**At1g47970 At1g47970 in Arabidopsis thaliana**

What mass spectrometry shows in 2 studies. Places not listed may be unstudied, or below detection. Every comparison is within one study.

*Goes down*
* 24 h white light vs 0 h (etiolated), in whole seedlings of Arabidopsis thaliana Col-0 grown 3 days in the dark: 1.7-fold (n=3)
* 72 h white light vs 0 h (etiolated), in whole seedlings of Arabidopsis thaliana Col-0 grown 3 days in the dark: 2.5-fold (n=3)
* 96 h white light vs 0 h (etiolated), in whole seedlings of Arabidopsis thaliana Col-0 grown 3 days in the dark: 16-fold (n=3)

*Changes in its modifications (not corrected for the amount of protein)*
* S140 phosphorylation (AT1G47970): phosphate vs phosphate-starved, in Arabidopsis thaliana suspension cell cultures: 3.9-fold lower (n=4)
* S140 phosphorylation (AT1G47970): phosphite vs phosphate-starved, in Arabidopsis thaliana suspension cell cultures: 2.5-fold lower (n=3)
* S187 phosphorylation (AT1G47970): phosphate vs phosphate-starved, in Arabidopsis thaliana suspension cell cultures: 4-fold lower (n=4)
* S187 phosphorylation (AT1G47970): phosphate vs phosphite, in Arabidopsis thaliana suspension cell cultures: 6.1-fold lower (n=3)